# Mus musculus Pde9a (High affinity cGMP-specific 3',5'-cyclic phosphodiesterase 9A)

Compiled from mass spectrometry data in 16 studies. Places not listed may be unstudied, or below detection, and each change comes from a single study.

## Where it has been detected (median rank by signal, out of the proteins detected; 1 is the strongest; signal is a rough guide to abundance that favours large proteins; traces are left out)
- colon epithelium (Mus musculus with Citrobacter rodentium)  rank 2300 of 6300 (1 study)
- colon epithelial cells  rank 3700 of 7300 (2 studies, 3400 to 4000)
- small intestine  rank 3900 of 6900 (1 study)
- intestinal epithelial cells  rank 4100 of 7300 (1 study)
- cerebellum  rank 4000 of 6500 (2 studies, 3900 to 4100)
- striatum  rank 4600 of 8800 (1 study)
- colon  rank 4900 of 9400 (2 studies, 4700 to 5100)
- spinal cord  rank 4700 of 6900 (1 study)
- liver  rank 6200 of 11000 (1 study)
- brain  rank 5800 of 9400 (3 studies, 1800 to 6000)
- kidney  rank 6400 of 11000 (1 study)
- glomeruli  rank 6800 of 9700 (1 study)

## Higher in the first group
- distal colon of mice; treated vs untreated: 1.8x (n=8)
- intestinal epithelial cells isolated from the colon of mice; wild-type Citrobacter rodentium infection vs uninfected: 1.5x (n=2)